Title: Phosphate starvation-inducible protein PsiF (psiF) in Escherichia coli

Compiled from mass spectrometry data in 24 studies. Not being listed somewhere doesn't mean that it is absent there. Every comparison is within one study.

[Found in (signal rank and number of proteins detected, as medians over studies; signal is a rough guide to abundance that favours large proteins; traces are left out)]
• biofilm: #590 of 2100 (2 studies, 500 to 680)
• cultured cells (Escherichia coli with Escherichia phage hildybeyeler): #730 of 2400 (1 study)
• cultured cells: #1000 of 2000 (17 studies, middle half 750 to 1300)

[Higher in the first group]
• uropathogenic Escherichia coli CFT073 cells grown in MOPS glucose minimal medium; fur deletion vs wild type, anaerobic growth: 1.5× (n=3)
• Escherichia coli K-12 MG1655 cells grown in MOPS glucose minimal medium; fur deletion vs wild type, aerobic growth: 1.6× (n=3)
• Escherichia coli K-12 MG1655 cells grown in MOPS glucose minimal medium; aerobic vs anaerobic growth, wild type: 2.2× (n=3)
• Escherichia coli K-12 DH5α cells grown in M9LB medium; early stationary phase vs exponential phase: 1.5× (n=3)
• OOPS interphase (protein-RNA adducts) from UV-cross-linked Escherichia coli K-12 DH5α cells grown in M9LB medium; early stationary phase vs exponential phase: 1.7× (n=3)
• Escherichia coli BW25113 cells grown in Mueller Hinton broth, stationary phase; tolC ybjP double deletion vs wild type, stationary phase: quantified only in ΔtolC ΔybjP stationary (n=3)

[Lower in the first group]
• Escherichia coli MG1655 cells grown in LB; dnaKJ deletion vs wild type: 1.7× (n=2)
• Escherichia coli K-12 MG1655 cells grown in Gutnick minimal medium and nitrogen-starved for 24 h; sdsR deletion vs wild type: 1.6× (n=3)
• Escherichia coli K-12 MG1655 cells grown in Gutnick minimal medium and nitrogen-starved for 24 h; hfq deletion vs wild type: 5.4× (n=3)
• Escherichia coli clinical isolate 2 cultured to early stationary phase; cystobactamid-resistant mutant vs wild type: 1.8× (n=4)
• Escherichia coli BW25113 cells grown anaerobically in LB with nitrate; tusA deletion vs wild type: 3.8× (n=3)
• Escherichia coli BW25113 cells grown anaerobically in LB with nitrate; mnmA deletion vs wild type: 2.9× (n=3)
• engineered formatotrophic Escherichia coli K4 strains carrying the mevalonate pathway plasmid; evolved K4Me2 vs K4e parental strain, during mevalonate production: 4× (n=4)